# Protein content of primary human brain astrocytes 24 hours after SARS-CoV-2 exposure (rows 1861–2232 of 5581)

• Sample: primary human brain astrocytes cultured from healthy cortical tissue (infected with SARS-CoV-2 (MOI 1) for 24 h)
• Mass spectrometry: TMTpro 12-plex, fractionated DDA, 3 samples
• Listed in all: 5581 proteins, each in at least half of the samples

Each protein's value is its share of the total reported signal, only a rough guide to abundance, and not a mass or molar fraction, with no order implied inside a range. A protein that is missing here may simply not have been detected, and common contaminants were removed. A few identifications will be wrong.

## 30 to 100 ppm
gene,accession,protein
ABCA1,O95477,Phospholipid-transporting ATPase ABCA1
ABCC3,O15438,ATP-binding cassette sub-family C member 3
ABHD11,Q8NFV4,sn-1-specific diacylglycerol lipase ABHD11
ABHD16A,O95870,Phosphatidylserine lipase ABHD16A
ACADSB,P45954,"Short/branched chain specific acyl-CoA dehydrogenase, mitochondrial"
ACAT2,Q9BWD1,"Acetyl-CoA acetyltransferase, cytosolic"
ACOT8,O14734,Acyl-coenzyme A thioesterase 8
ACP1,P24666,Low molecular weight phosphotyrosine protein phosphatase
ACTR1A,P61163,Alpha-centractin
ADD1,P35611,Alpha-adducin
ADD3,Q9UEY8,Gamma-adducin
ADRM1,Q16186,Proteasomal ubiquitin receptor ADRM1
ADSS2,P30520,Adenylosuccinate synthetase isozyme 2
AGPAT1,Q99943,1-acyl-sn-glycerol-3-phosphate acyltransferase alpha
AGPAT3,Q9NRZ7,1-acyl-sn-glycerol-3-phosphate acyltransferase gamma
AKAP8L,Q9ULX6,A-kinase anchor protein 8-like
ALG1,Q9BT22,Chitobiosyldiphosphodolichol beta-mannosyltransferase
APOE,P02649,Apolipoprotein E
APOOL,Q6UXV4,MICOS complex subunit MIC27
APRT,P07741,Adenine phosphoribosyltransferase
ARF3,P61204,ADP-ribosylation factor 3
ARFGAP1,Q8N6T3,ADP-ribosylation factor GTPase-activating protein 1
ARFIP1,P53367,Arfaptin-1
ARL1,P40616,ADP-ribosylation factor-like protein 1
ARMCX1,Q9P291,Armadillo repeat-containing X-linked protein 1
ASAP2,O43150,"Arf-GAP with SH3 domain, ANK repeat and PH domain-containing protein 2"
ASCC3,Q8N3C0,Activating signal cointegrator 1 complex subunit 3
ASS1,P00966,Argininosuccinate synthase
ATP5F1D,P30049,"ATP synthase F(1) complex subunit delta, mitochondrial"
ATP6AP2,O75787,Renin receptor
ATXN2,Q99700,Ataxin-2
BASP1,P80723,Brain acid soluble protein 1
BCAT2,O15382,"Branched-chain-amino-acid aminotransferase, mitochondrial"
BET1,O15155,BET1 homolog
BLMH,Q13867,Bleomycin hydrolase
BPNT1,O95861,"3'(2'),5'-bisphosphate nucleotidase 1"
BST1,Q10588,ADP-ribosyl cyclase/cyclic ADP-ribose hydrolase 2
CARS2,Q9HA77,"Probable cysteine--tRNA ligase, mitochondrial"
CCDC9B,Q6ZUT6,Coiled-coil domain-containing protein 9B
CD274,Q9NZQ7,Programmed cell death 1 ligand 1
CD276,Q5ZPR3,CD276 antigen
CDC73,Q6P1J9,Parafibromin
CDH13,P55290,Cadherin-13
CHMP1A,Q9HD42,Charged multivesicular body protein 1a
CHTOP,Q9Y3Y2,Chromatin target of PRMT1 protein
CISD2,Q8N5K1,CDGSH iron-sulfur domain-containing protein 2
CLCN7,P51798,H(+)/Cl(-) exchange transporter 7
CLIP1,P30622,CAP-Gly domain-containing linker protein 1
CLPB,Q9H078,Mitochondrial disaggregase
CLPP,Q16740,"ATP-dependent Clp protease proteolytic subunit, mitochondrial"
CLTB,P09497,Clathrin light chain B
CNPY4,Q8N129,Protein canopy homolog 4
COL11A1,P12107,Collagen alpha-1(XI) chain
COL14A1,Q05707,Collagen alpha-1(XIV) chain
COPS5,Q92905,COP9 signalosome complex subunit 5
COPZ1,P61923,Coatomer subunit zeta-1
COX7A2L,O14548,"Cytochrome c oxidase subunit 7A2-like, mitochondrial"
CPSF1,Q10570,Cleavage and polyadenylation specificity factor subunit 1
CRMP1,Q14194,Dihydropyrimidinase-related protein 1
CSNK1A1,P48729,Casein kinase I isoform alpha
CSNK2B,P67870,Casein kinase II subunit beta
CSTB,P04080,Cystatin-B
CTBP1,Q13363,C-terminal-binding protein 1
CTR9,Q6PD62,RNA polymerase-associated protein CTR9 homolog
CUL2,Q13617,Cullin-2
CUL5,Q93034,Cullin-5
CXCL8,P10145,Interleukin-8
DAP3,P51398,Small ribosomal subunit protein mS29
DBI,P07108,Acyl-CoA-binding protein
DDT,P30046,D-dopachrome decarboxylase
DDX24,Q9GZR7,ATP-dependent RNA helicase DDX24
DDX27,Q96GQ7,Probable ATP-dependent RNA helicase DDX27
DDX50,Q9BQ39,ATP-dependent RNA helicase DDX50
DGLUCY,Q7Z3D6,"D-glutamate cyclase, mitochondrial"
DHCR7,Q9UBM7,7-dehydrocholesterol reductase
DHRS1,Q96LJ7,Dehydrogenase/reductase SDR family member 1
DHRS7B,Q6IAN0,Dehydrogenase/reductase SDR family member 7B
DIAPH1,O60610,Protein diaphanous homolog 1
DIS3,Q9Y2L1,Exosome complex exonuclease RRP44
DNAJA3,Q96EY1,"DnaJ homolog subfamily A member 3, mitochondrial"
DNAJC7,Q99615,DnaJ homolog subfamily C member 7
DNMT1,P26358,DNA (cytosine-5)-methyltransferase 1
DTD1,Q8TEA8,D-aminoacyl-tRNA deacylase 1
DUT,P33316,"Deoxyuridine 5'-triphosphate nucleotidohydrolase, mitochondrial"
DYNC1LI1,Q9Y6G9,Cytoplasmic dynein 1 light intermediate chain 1
DYNLL2,Q96FJ2,"Dynein light chain 2, cytoplasmic"
EBNA1BP2,Q99848,Probable rRNA-processing protein EBP2
ECI2,O75521,Enoyl-CoA delta isomerase 2
EFEMP1,Q12805,EGF-containing fibulin-like extracellular matrix protein 1
EIF4G3,O43432,Eukaryotic translation initiation factor 4 gamma 3
ELMOD2,Q8IZ81,ELMO domain-containing protein 2
EMC3,Q9P0I2,ER membrane protein complex subunit 3
ENO3,P13929,Beta-enolase
EOGT,Q5NDL2,EGF domain-specific O-linked N-acetylglucosamine transferase
EPPK1,P58107,Epiplakin
ERC1,Q8IUD2,ELKS/Rab6-interacting/CAST family member 1
EXOC4,Q96A65,Exocyst complex component 4
EXOC7,Q9UPT5,Exocyst complex component 7
FADS2,O95864,Acyl-CoA 6-desaturase
FAM210B,Q96KR6,"Protein FAM210B, mitochondrial"
FAM50A,Q14320,Protein FAM50A
FARSA,Q9Y285,Phenylalanine--tRNA ligase alpha subunit
FGF2,P09038,Fibroblast growth factor 2
FHL1,Q13642,Four and a half LIM domains protein 1
FIS1,Q9Y3D6,Mitochondrial fission 1 protein
FNBP1L,Q5T0N5,Formin-binding protein 1-like
FNDC3A,Q9Y2H6,Fibronectin type-III domain-containing protein 3A
FOXK1,P85037,Forkhead box protein K1
GAK,O14976,Cyclin-G-associated kinase
GALNS,P34059,N-acetylgalactosamine-6-sulfatase
GALNT1,Q10472,Polypeptide N-acetylgalactosaminyltransferase 1
GBP2,P32456,Guanylate-binding protein 2
GCAT,O75600,"2-amino-3-ketobutyrate coenzyme A ligase, mitochondrial"
GFPT1,Q06210,Glutamine--fructose-6-phosphate aminotransferase [isomerizing] 1
GGCX,P38435,Vitamin K-dependent gamma-carboxylase
GLA,P06280,Alpha-galactosidase A
GMPR2,Q9P2T1,GMP reductase 2
GNB1,P62873,Guanine nucleotide-binding protein G(I)/G(S)/G(T) subunit beta-1
GNL2,Q13823,Nucleolar GTP-binding protein 2
GNL3,Q9BVP2,Guanine nucleotide-binding protein-like 3
GOLGA3,Q08378,Golgin subfamily A member 3
GOLGA5,Q8TBA6,Golgin subfamily A member 5
GOPC,Q9HD26,Golgi-associated PDZ and coiled-coil motif-containing protein
GOSR1,O95249,Golgi SNAP receptor complex member 1
GOT1,P17174,"Aspartate aminotransferase, cytoplasmic"
GPC1,P35052,Glypican-1
GPC6,Q9Y625,Glypican-6
GPS1,Q13098,COP9 signalosome complex subunit 1
GRAMD1A,Q96CP6,Protein Aster-A
GTF2F2,P13984,General transcription factor IIF subunit 2
H1-2,P16403,Histone H1.2
H2BC12,O60814,Histone H2B type 1-K
H2BC20P,Q6DN03,Putative histone H2B type 2-C
HAT1,O14929,Histone acetyltransferase type B catalytic subunit
HDAC2,Q92769,Histone deacetylase 2
HEXIM1,O94992,Protein HEXIM1
HINT2,Q9BX68,Adenosine 5'-monophosphoramidase HINT2
HLA-F,P30511,"HLA class I histocompatibility antigen, alpha chain F"
HLA-H,P01893,"Putative HLA class I histocompatibility antigen, alpha chain H"
HMGA2,P52926,High mobility group protein HMGI-C
HNRNPLL,Q8WVV9,Heterogeneous nuclear ribonucleoprotein L-like
HSPA12A,O43301,Heat shock 70 kDa protein 12A
HSPA13,P48723,Heat shock 70 kDa protein 13
IDH3B,O43837,"Isocitrate dehydrogenase [NAD] subunit beta, mitochondrial"
IDH3G,P51553,"Isocitrate dehydrogenase [NAD] subunit gamma, mitochondrial"
IGFBP2,P18065,Insulin-like growth factor-binding protein 2
IL6ST,P40189,Interleukin-6 receptor subunit beta
IST1,P53990,IST1 homolog
ITGB4,P16144,Integrin beta-4
ITPR2,Q14571,"Inositol 1,4,5-trisphosphate-gated calcium channel ITPR2"
ITPR3,Q14573,"Inositol 1,4,5-trisphosphate-gated calcium channel ITPR3"
ITSN1,Q15811,Intersectin-1
KANK2,Q63ZY3,KN motif and ankyrin repeat domain-containing protein 2
KDM1A,O60341,Lysine-specific histone demethylase 1A
KDSR,Q06136,3-ketodihydrosphingosine reductase
KPNA6,O60684,Importin subunit alpha-7
KRR1,Q13601,KRR1 small subunit processome component homolog
KYAT3,Q6YP21,Kynurenine--oxoglutarate transaminase 3
LANCL1,O43813,Glutathione S-transferase LANCL1
LARP7,Q4G0J3,La-related protein 7
LAS1L,Q9Y4W2,Ribosomal biogenesis protein LAS1L
LEMD3,Q9Y2U8,Inner nuclear membrane protein Man1
LIN7C,Q9NUP9,Protein lin-7 homolog C
LIPA,P38571,Lysosomal acid lipase/cholesteryl ester hydrolase
LLGL1,Q15334,Lethal(2) giant larvae protein homolog 1
LMAN2L,Q9H0V9,VIP36-like protein
LNPK,Q9C0E8,Endoplasmic reticulum junction formation protein lunapark
LPCAT1,Q8NF37,Lysophosphatidylcholine acyltransferase 1
MAD1L1,Q9Y6D9,Mitotic spindle assembly checkpoint protein MAD1
MAN1B1,Q9UKM7,"Endoplasmic reticulum mannosyl-oligosaccharide 1,2-alpha-mannosidase"
MANBA,O00462,Beta-mannosidase
MAP1LC3B,Q9GZQ8,Microtubule-associated protein 1 light chain 3 beta
MAP7D1,Q3KQU3,MAP7 domain-containing protein 1
MAPT,P10636,Microtubule-associated protein tau
METAP2,P50579,Methionine aminopeptidase 2
MFAP1,P55081,Microfibrillar-associated protein 1
MFF,Q9GZY8,Mitochondrial fission factor
MGAT1,P26572,"Alpha-1,3-mannosyl-glycoprotein 2-beta-N-acetylglucosaminyltransferase"
MICU1,Q9BPX6,"Calcium uptake protein 1, mitochondrial"
MIF,P14174,Macrophage migration inhibitory factor
MIPEP,Q99797,Mitochondrial intermediate peptidase
MIX23,Q4VC31,Protein MIX23
MRPL13,Q9BYD1,Large ribosomal subunit protein uL13m
MRPL19,P49406,Large ribosomal subunit protein bL19m
MRPL24,Q96A35,Large ribosomal subunit protein uL24m
MRPL3,P09001,Large ribosomal subunit protein uL3m
MRPL38,Q96DV4,Large ribosomal subunit protein mL38
MRPL40,Q9NQ50,Large ribosomal subunit protein mL40
MRPL44,Q9H9J2,Large ribosomal subunit protein mL44
MRPL45,Q9BRJ2,Large ribosomal subunit protein mL45
MRPL46,Q9H2W6,Large ribosomal subunit protein mL46
MRPL48,Q96GC5,Large ribosomal subunit protein mL48
MRPL9,Q9BYD2,Large ribosomal subunit protein bL9m
MRPS22,P82650,Small ribosomal subunit protein mS22
MRPS27,Q92552,Small ribosomal subunit protein mS27
MRPS34,P82930,Small ribosomal subunit protein mS34
MRPS5,P82675,Small ribosomal subunit protein uS5m
MRPS7,Q9Y2R9,Small ribosomal subunit protein uS7m
MTAP,Q13126,S-methyl-5'-thioadenosine phosphorylase
MTX2,O75431,Metaxin-2
MXRA8,Q9BRK3,Matrix remodeling-associated protein 8
MYADM,Q96S97,Myeloid-associated differentiation marker
MYO9B,Q13459,Unconventional myosin-IXb
NAE1,Q13564,NEDD8-activating enzyme E1 regulatory subunit
NAGA,P17050,Alpha-N-acetylgalactosaminidase
NAGK,Q9UJ70,N-acetyl-D-glucosamine kinase
NAXE,Q8NCW5,NAD(P)H-hydrate epimerase
NCBP2,P52298,Nuclear cap-binding protein subunit 2
NDUFA2,O43678,NADH dehydrogenase [ubiquinone] 1 alpha subcomplex subunit 2
NDUFAF4,Q9P032,NADH dehydrogenase [ubiquinone] 1 alpha subcomplex assembly factor 4
NDUFB3,O43676,NADH dehydrogenase [ubiquinone] 1 beta subcomplex subunit 3
NDUFB5,O43674,"NADH dehydrogenase [ubiquinone] 1 beta subcomplex subunit 5, mitochondrial"
NELFB,Q8WX92,Negative elongation factor B
NFU1,Q9UMS0,"NFU1 iron-sulfur cluster scaffold homolog, mitochondrial"
NHERF1,O14745,Na(+)/H(+) exchange regulatory cofactor NHE-RF1
NIBAN1,Q9BZQ8,Protein Niban 1
NID1,P14543,Nidogen-1
NIT2,Q9NQR4,Omega-amidase NIT2
NTPCR,Q9BSD7,Cancer-related nucleoside-triphosphatase
NUP153,P49790,Nuclear pore complex protein Nup153
NUP160,Q12769,Nuclear pore complex protein Nup160
NUP43,Q8NFH3,Nucleoporin Nup43
NUP62,P37198,Nuclear pore glycoprotein p62
NUTF2,P61970,Nuclear transport factor 2
OGA,O60502,Protein O-GlcNAcase
OGT,O15294,UDP-N-acetylglucosamine--peptide N-acetylglucosaminyltransferase 110 kDa subunit
OS9,Q13438,Protein OS-9
OSBP,P22059,Oxysterol-binding protein 1
OXA1L,Q15070,Mitochondrial inner membrane protein OXA1L
OXSR1,O95747,Serine/threonine-protein kinase OSR1
PACSIN3,Q9UKS6,Protein kinase C and casein kinase substrate in neurons protein 3
PALM,O75781,Paralemmin-1
PAM16,Q9Y3D7,Mitochondrial import inner membrane translocase subunit TIM16
PARP14,Q460N5,Protein mono-ADP-ribosyltransferase PARP14
PDCD10,Q9BUL8,Programmed cell death protein 10
PDGFRB,P09619,Platelet-derived growth factor receptor beta
PDPR,Q8NCN5,"Pyruvate dehydrogenase phosphatase regulatory subunit, mitochondrial"
PEA15,Q15121,Astrocytic phosphoprotein PEA-15
PES1,O00541,Pescadillo homolog
PGM3,O95394,Phosphoacetylglucosamine mutase
PHF6,Q8IWS0,PHD finger protein 6
PHLDB1,Q86UU1,Pleckstrin homology-like domain family B member 1
PI4KA,P42356,Phosphatidylinositol 4-kinase alpha
PIK3C2A,O00443,Phosphatidylinositol 4-phosphate 3-kinase C2 domain-containing subunit alpha
PLA2G15,Q8NCC3,Lysosomal phospholipase A and acyltransferase
PLAU,P00749,Urokinase-type plasminogen activator
PNP,P00491,Purine nucleoside phosphorylase
POLDIP2,Q9Y2S7,Polymerase delta-interacting protein 2
PPFIBP1,Q86W92,Liprin-beta-1
PPIC,P45877,Peptidyl-prolyl cis-trans isomerase C
PPP1CA,P62136,Serine/threonine-protein phosphatase PP1-alpha catalytic subunit
PPP1R10,Q96QC0,Serine/threonine-protein phosphatase 1 regulatory subunit 10
PPP1R12C,Q9BZL4,Protein phosphatase 1 regulatory subunit 12C
PPP1R7,Q15435,Protein phosphatase 1 regulatory subunit 7
PPP6C,O00743,Serine/threonine-protein phosphatase 6 catalytic subunit
PREB,Q9HCU5,Guanine nucleotide-exchange factor SEC12
PRKAG1,P54619,5'-AMP-activated protein kinase subunit gamma-1
PRMT5,O14744,Protein arginine N-methyltransferase 5
PSAT1,Q9Y617,Phosphoserine aminotransferase
PSMD10,O75832,26S proteasome non-ATPase regulatory subunit 10
PTPA,Q15257,Serine/threonine-protein phosphatase 2A activator
PXN,P49023,Paxillin
RAB31,Q13636,Ras-related protein Rab-31
RAB3GAP2,Q9H2M9,Rab3 GTPase-activating protein non-catalytic subunit
RAB5A,P20339,Ras-related protein Rab-5A
RAB8B,Q92930,Ras-related protein Rab-8B
RABL3,Q5HYI8,Rab-like protein 3
RALB,P11234,Ras-related protein Ral-B
RBBP4,Q09028,Histone-binding protein RBBP4
RBM12B,Q8IXT5,RNA-binding protein 12B
RBM15,Q96T37,RNA-binding protein 15
RBM26,Q5T8P6,RNA-binding protein 26
RBM8A,Q9Y5S9,RNA-binding protein 8A
RHEB,Q15382,GTP-binding protein Rheb
RHOT1,Q8IXI2,Mitochondrial Rho GTPase 1
RNPEP,Q9H4A4,Aminopeptidase B
ROCK2,O75116,Rho-associated protein kinase 2
RP2,O75695,Protein XRP2
RPA2,P15927,Replication protein A 32 kDa subunit
RPL22L1,Q6P5R6,Ribosomal protein eL22-like
RPL37,P61927,Large ribosomal subunit protein eL37
RPS26,P62854,Small ribosomal subunit protein eS26
RPS27,P42677,Small ribosomal subunit protein eS27
RPS4Y1,P22090,"Small ribosomal subunit protein eS4, Y isoform 1"
RRAGC,Q9HB90,Ras-related GTP-binding protein C
RRAS2,P62070,Ras-related protein R-Ras2
RRP9,O43818,U3 small nucleolar RNA-interacting protein 2
RSF1,Q96T23,Remodeling and spacing factor 1
RTN1,Q16799,Reticulon-1
S100A8,P05109,Protein S100-A8
SARS2,Q9NP81,"Serine--tRNA ligase, mitochondrial"
SCAMP4,Q969E2,Secretory carrier-associated membrane protein 4
SCCPDH,Q8NBX0,Saccharopine dehydrogenase-like oxidoreductase
SCYL1,Q96KG9,N-terminal kinase-like protein
SDF2L1,Q9HCN8,Stromal cell-derived factor 2-like protein 1
SEC61G,P60059,Protein transport protein Sec61 subunit gamma
SEH1L,Q96EE3,Nucleoporin SEH1
SELENOS,Q9BQE4,Selenoprotein S
SEPTIN8,Q92599,Septin-8
SH3BP4,Q9P0V3,SH3 domain-binding protein 4
SIAE,Q9HAT2,Sialate O-acetylesterase
SKP1,P63208,S-phase kinase-associated protein 1
SLC16A1,P53985,Monocarboxylate transporter 1
SLC30A7,Q8NEW0,Zinc transporter 7
SLC39A14,Q15043,Metal cation symporter ZIP14
SLC7A5,Q01650,Large neutral amino acids transporter small subunit 1
SLK,Q9H2G2,STE20-like serine/threonine-protein kinase
SLMAP,Q14BN4,Sarcolemmal membrane-associated protein
SMARCE1,Q969G3,SWI/SNF-related matrix-associated actin-dependent regulator of chromatin subfamily E member 1
SMPD1,P17405,Sphingomyelin phosphodiesterase
SNAP23,O00161,Synaptosomal-associated protein 23
SNRNP40,Q96DI7,U5 small nuclear ribonucleoprotein 40 kDa protein
SNX12,Q9UMY4,Sorting nexin-12
SNX18,Q96RF0,Sorting nexin-18
SNX5,Q9Y5X3,Sorting nexin-5
SPATS2L,Q9NUQ6,SPATS2-like protein
SPRYD4,Q8WW59,SPRY domain-containing protein 4
SPTBN2,O15020,"Spectrin beta chain, non-erythrocytic 2"
SQOR,Q9Y6N5,"Sulfide:quinone oxidoreductase, mitochondrial"
SQSTM1,Q13501,Sequestosome-1
SRRM1,Q8IYB3,Serine/arginine repetitive matrix protein 1
STBD1,O95210,Starch-binding domain-containing protein 1
STK10,O94804,Serine/threonine-protein kinase 10
STRN3,Q13033,Striatin-3
STXBP1,P61764,Syntaxin-binding protein 1
SUSD2,Q9UGT4,Sushi domain-containing protein 2
SWAP70,Q9UH65,Switch-associated protein 70
SYMPK,Q92797,Symplekin
TACO1,Q9BSH4,Translational activator of cytochrome c oxidase 1
TBCB,Q99426,Tubulin-folding cofactor B
TBL3,Q12788,Transducin beta-like protein 3
TBRG4,Q969Z0,FAST kinase domain-containing protein 4
TCIRG1,Q13488,V-type proton ATPase 116 kDa subunit a 3
TGFB2,P61812,Transforming growth factor beta-2 proprotein
THOC1,Q96FV9,THO complex subunit 1
THUMPD1,Q9NXG2,THUMP domain-containing protein 1
TMEM109,Q9BVC6,Voltage-gated monoatomic cation channel TMEM109
TMEM30A,Q9NV96,Cell cycle control protein 50A
TNS1,Q9HBL0,Tensin-1
TOM1L2,Q6ZVM7,TOM1-like protein 2
TOMM34,Q15785,Mitochondrial import receptor subunit TOM34
TOP2A,P11388,DNA topoisomerase 2-alpha
TOR1AIP2,Q8NFQ8,Torsin-1A-interacting protein 2
TRAM1,Q15629,Translocating chain-associated membrane protein 1
TRIO,O75962,Triple functional domain protein
TRIP11,Q15643,Thyroid receptor-interacting protein 11
TRNT1,Q96Q11,"CCA tRNA nucleotidyltransferase 1, mitochondrial"
TTLL12,Q14166,Tubulin--tyrosine ligase-like protein 12
TUBB2A,Q13885,Tubulin beta-2A chain
TUBB2B,Q9BVA1,Tubulin beta-2B chain
TXNDC17,Q9BRA2,Thioredoxin domain-containing protein 17
UBE3A,Q05086,Ubiquitin-protein ligase E3A
UFD1,Q92890,Ubiquitin recognition factor in ER-associated degradation protein 1
UFSP2,Q9NUQ7,Ufm1-specific protease 2
UQCC2,Q9BRT2,Ubiquinol-cytochrome c reductase complex assembly factor 2
USP39,Q53GS9,Ubiquitin carboxyl-terminal hydrolase 39
UTP20,O75691,Small subunit processome component 20 homolog
VAMP7,P51809,Vesicle-associated membrane protein 7
VPS26A,O75436,Vacuolar protein sorting-associated protein 26A
VPS4B,O75351,Vacuolar protein sorting-associated protein 4B
VWA8,A3KMH1,von Willebrand factor A domain-containing protein 8
WBP11,Q9Y2W2,WW domain-binding protein 11
WDR26,Q9H7D7,WD repeat-containing protein 26
WDR43,Q15061,WD repeat-containing protein 43
WNK1,Q9H4A3,Serine/threonine-protein kinase WNK1
YARS2,Q9Y2Z4,"Tyrosine--tRNA ligase, mitochondrial"
YKT6,O15498,Synaptobrevin homolog YKT6
YY1,P25490,Transcriptional repressor protein YY1
ZC3H14,Q6PJT7,Zinc finger CCCH domain-containing protein 14
ZNF207,O43670,BUB3-interacting and GLEBS motif-containing protein ZNF207
ZRANB2,O95218,Zinc finger Ran-binding domain-containing protein 2
ZW10,O43264,Centromere/kinetochore protein zw10 homolog